## Arabidopsis thaliana RPL36B, Large ribosomal subunit protein eL36y [Q9M352]

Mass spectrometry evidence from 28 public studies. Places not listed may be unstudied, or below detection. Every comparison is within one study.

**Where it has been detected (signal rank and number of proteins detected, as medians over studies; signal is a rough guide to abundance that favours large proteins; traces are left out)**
• mature pollen [rank 220 of 3700 (1 study)]
• cell suspension culture [rank 370 of 4800 (1 study)]
• embryo [rank 310 of 1900 (1 study)]
• root [rank 590 of 5500 (2 studies, 340 to 840)]
• cultured cells [rank 670 of 2800 (1 study)]
• seedling (Arabidopsis thaliana with Actinacidiphila bryophytorum) [rank 620 of 2400 (1 study)]
• seed [rank 530 of 1400 (1 study)]
• shoot [rank 980 of 4400 (3 studies, 400 to 2400)]
• seedling (Arabidopsis thaliana with Actinacidiphila cocklensis) [rank 770 of 2400 (1 study)]
• whole plant [rank 1100 of 4300 (3 studies, 920 to 6900)]
• leaf [rank 920 of 3100 (4 studies, 380 to 2100)]
• seedling [rank 1800 of 3800 (5 studies, 570 to 2400)]

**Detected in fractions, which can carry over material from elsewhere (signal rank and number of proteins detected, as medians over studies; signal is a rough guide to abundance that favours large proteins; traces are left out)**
• inflorescence, nuclei-enriched extract [rank 160 of 3200 (1 study)]
• leaf, membranes [rank 170 of 2600 (1 study)]
• root, plasma membrane [rank 460 of 4800 (1 study)]
• cultured cells, clathrin-coated vesicles [rank 710 of 3400 (1 study)]

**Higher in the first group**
• seeds of Arabidopsis thaliana Col-0 | 26 h vs 6 h after imbibition | 2.6× (n=3)
• seeds of Arabidopsis thaliana Col-0 | 48 h vs 26 h after imbibition | 2.7× (n=3)

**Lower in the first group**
• leaves of hydroponically grown Arabidopsis thaliana plants carrying dexamethasone-inducible HvCKX2 (DEX:CKX) | cold (5 °C, 7 days) in the dark vs 20 °C at standard light, both with dexamethasone | 1.5×

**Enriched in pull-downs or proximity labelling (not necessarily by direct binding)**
• anti-GFP pull-downs from nuclear extracts of induced inflorescences of Arabidopsis thaliana pSPL:SPL-GFP pAP1:AP1-GR ap1 cal plants at 9 days after induction vs nuclear extracts of induced inflorescences of Arabidopsis thaliana pSPL:SPL-GFP pAP1:AP1-GR ap1 cal plants at 9 days after induction | SPL-GFP anti-GFP pull-down vs input | 5.5× (n=4)
• immunoprecipitates from total extracts of Arabidopsis thaliana seedlings | RPL18 pull-down vs Col-0 control | quantified only in RPL18 IP (n=2)
• immunoprecipitates from mitochondria-enriched fractions of Arabidopsis thaliana seedlings | RPL18 pull-down vs Col-0 control | quantified only in RPL18 IP (n=2)
• streptavidin pull-downs from biotin-treated Arabidopsis thaliana seedlings expressing TurboID fusions | RSB-TurboID pull-down vs YFP-TurboID control | 2.1× (n=3)